**Immunoglobulin heavy variable 4-28 (IGHV4-28), Homo sapiens [A0A0C4DH34]**

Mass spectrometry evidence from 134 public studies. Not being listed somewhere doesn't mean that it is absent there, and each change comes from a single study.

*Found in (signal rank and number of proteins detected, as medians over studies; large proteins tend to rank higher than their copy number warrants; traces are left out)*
surgical drain fluid — rank 160 of 1700 (1 study)
follicular fluid — rank 130 of 590 (2 studies, 120 to 150)
tear fluid — rank 340 of 2700 (6 studies, 110 to 780)
feces — rank 170 of 610 (1 study)
drain fluid — rank 280 of 1500 (1 study)
saliva (microbial community with Homo sapiens) — rank 250 of 1100 (1 study)
bronchoalveolar lavage fluid — rank 280 of 1400 (2 studies, 92 to 480)
blood serum — rank 150 of 400 (18 studies, middle half 140 to 200)
lymph node perfusate — rank 340 of 1500 (1 study)
cerebrospinal fluid — rank 310 of 1200 (9 studies, middle half 280 to 440)
blood plasma — rank 180 of 380 (38 studies, middle half 130 to 220)
exhaled breath condensate — rank 160 of 270 (1 study)
carotid atherosclerotic plaque — rank 740 of 4400 (1 study)
saliva — rank 300 of 740 (5 studies, 190 to 320)
aqueous humor — rank 330 of 780 (5 studies, 190 to 380)
stool — rank 240 of 370 (1 study)
myocardium — rank 980 of 6000 (1 study)
wound fluid — rank 360 of 750 (1 study)
feces (microbial community with Homo sapiens) — rank 530 of 1600 (1 study)
urine — rank 640 of 2100 (4 studies, 600 to 1200)
bronchoalveolar lavage fluid (Homo sapiens with Severe acute respiratory syndrome coronavirus 2) — rank 410 of 720 (1 study)
aortic valve — rank 1200 of 3800 (1 study)
lung — rank 1800 of 8300 (2 studies, 1700 to 1900)
sonicate fluid — rank 860 of 1900 (2 studies, 250 to 1500)
head and neck squamous cell carcinoma tumor — rank 2100 of 9200 (1 study)
tumor interstitial fluid — rank 1100 of 2200 (1 study)
liver metastasis — rank 2100 of 7000 (1 study)
ocular surface — rank 1100 of 1600 (1 study)
ovarian tumor — rank 2500 of 7700 (2 studies, 2300 to 2800)
colon — rank 2200 of 5600 (2 studies, 2000 to 2500)
breast — rank 2400 of 5900 (1 study)
lung tumor — rank 2800 of 6800 (2 studies, 1300 to 4300)
colorectal tumor — rank 3400 of 10000 (1 study)
thoracic aorta — rank 2900 of 6800 (1 study)
high-grade glioma — rank 2600 of 4600 (1 study)
heart — rank 2500 of 4200 (1 study)
right atrium — rank 2900 of 5200 (1 study)
ovarian carcinoma — rank 2700 of 4400 (1 study)
melanoma — rank 3400 of 6100 (2 studies, 1700 to 5100)
tumor — rank 3800 of 6200 (1 study)
colon goblet cells — rank 4600 of 6800 (1 study)
medulloblastoma — rank 5500 of 8200 (1 study)
medulloblastoma tumor — rank 5600 of 8300 (1 study)

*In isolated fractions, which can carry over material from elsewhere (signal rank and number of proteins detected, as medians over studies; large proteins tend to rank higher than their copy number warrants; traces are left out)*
blood plasma, perchloric acid-soluble fraction — rank 170 of 660 (1 study)
blood plasma, extracellular vesicles — rank 200 of 740 (5 studies, 150 to 350)
blood plasma, depleted of abundant proteins — rank 580 of 3500 (2 studies, 210 to 950)

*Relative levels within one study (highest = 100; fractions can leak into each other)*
fractions of blood plasma: whole 100, extracellular vesicles 38

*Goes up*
severe calcific aortic stenosis vs non-stenotic controls [aortic valve tissue from human patients]: 2.7x (n=9)
3 months postpartum vs third trimester of pregnancy [serum from mothers in a mother-infant cohort]: 1.6x (n=22)
recipients 4 weeks after transplantation vs donors before transplantation [urine of people in living kidney transplantation]: 2x (n=23)
reconditioning with whole blood vs decellularized [tissue-engineered human veins]: 7.2x (n=15)

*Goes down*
formalin-fixed paraffin-embedded vs fresh frozen preservation [WHO grade I meningioma tumour tissue from patients]: 1.7x (n=8)

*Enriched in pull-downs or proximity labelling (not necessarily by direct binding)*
streptolysin O pull-down vs GFP pull-down [pooled human plasma affinity-enriched on Strep-Tactin resin with a tagged bait]: 4.7x (n=3, technical repeats)
streptolysin O pull-down vs GFP alone, undiluted plasma [Strep-Tactin pull-downs from pooled human blood plasma]: 4.9x (n=3, technical repeats)
C5a peptidase pull-down vs GFP alone, undiluted plasma [Strep-Tactin pull-downs from pooled human blood plasma]: 3.6x (n=3, technical repeats)
streptolysin O pull-down vs GFP alone, plasma diluted to 50% [Strep-Tactin pull-downs from pooled human blood plasma]: 2.6x (n=3, technical repeats)

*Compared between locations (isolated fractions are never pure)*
extracellular vesicles vs neat plasma [Homo sapiens blood plasma]: 6.4x higher (n=2, technical repeats)